Title: Macaca mulatta RAB1A RAB1A, member RAS onco family

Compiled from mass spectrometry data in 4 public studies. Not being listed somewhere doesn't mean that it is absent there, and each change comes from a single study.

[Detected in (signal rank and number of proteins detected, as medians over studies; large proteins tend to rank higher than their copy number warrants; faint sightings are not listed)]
- dorsolateral prefrontal cortex  no. 220 of 1100 (1 study)
- entorhinal cortex  no. 240 of 1300 (1 study)
- primary visual cortex  no. 260 of 1200 (1 study)
- superior temporal gyrus  no. 760 of 6000 (1 study)
- frontal pole  no. 980 of 6000 (1 study)
- hippocampus  no. 1000 of 5800 (1 study)
- stomach  no. 1100 of 6600 (1 study)
- supramarginal gyrus  no. 1200 of 6200 (1 study)
- pituitary gland  no. 1300 of 7200 (1 study)
- femoral vein  no. 900 of 3300 (1 study)
- duodenum  no. 1300 of 5900 (1 study)
- hypothalamus  no. 1400 of 6100 (1 study)
- ileocecum  no. 1300 of 5300 (1 study)
- carotid artery  no. 1200 of 4500 (1 study)
- kidney  no. 1400 of 5900 (1 study)
- fallopian tube  no. 1600 of 6400 (1 study)
- ovary  no. 1300 of 4400 (1 study)
- seminal plasma  no. 850 of 1600 (1 study)
- cecum  no. 1800 of 6500 (1 study)
- femoral artery  no. 1300 of 3500 (1 study)
- liver  no. 1900 of 4900 (1 study)
- spleen  no. 2200 of 6400 (1 study)
- adrenal gland  no. 2400 of 7100 (1 study)
- uterus  no. 2000 of 4800 (1 study)
- facial skin  no. 1700 of 3400 (1 study)
- thyroid gland  no. 2100 of 5000 (1 study)
- lung  no. 2500 of 6200 (1 study)
- skin of back  no. 2400 of 5300 (1 study)
- aortic arch  no. 2300 of 4800 (1 study)
- thymus  no. 2700 of 6800 (1 study)
- pancreas  no. 2400 of 5300 (1 study)
- heart  no. 2000 of 3300 (1 study)

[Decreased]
- albumin-depleted amniotic fluid from pregnant rhesus macaques; gestation day 135 vs day 85: 1.5x (n=7)